**SPAC458.02c Uncharacterized protein C458.02c, Schizosaccharomyces pombe**

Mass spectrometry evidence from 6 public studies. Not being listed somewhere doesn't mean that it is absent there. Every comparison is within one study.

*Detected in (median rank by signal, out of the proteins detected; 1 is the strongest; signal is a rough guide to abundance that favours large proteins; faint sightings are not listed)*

* cultured cells — #260 of 1800 (4 studies, 38 to 320)

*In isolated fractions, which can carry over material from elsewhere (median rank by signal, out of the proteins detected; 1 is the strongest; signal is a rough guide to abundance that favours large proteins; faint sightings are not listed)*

* cultured cells, culture medium — #66 of 2800 (1 study)

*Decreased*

* phosphate-free medium for 8 h vs before starvation — Schizosaccharomyces pombe whole-cell lysates — 1.4-fold
* phosphate-free medium for 12 h vs before starvation — Schizosaccharomyces pombe whole-cell lysates — 1.8-fold
* phosphate-free medium for 24 h vs before starvation — Schizosaccharomyces pombe whole-cell lysates — 2.8-fold
* phosphate starvation for 12 h vs phosphate-replete medium — culture medium of Schizosaccharomyces pombe cells grown in defined synthetic medium for 12 h — 1.8-fold (n=3)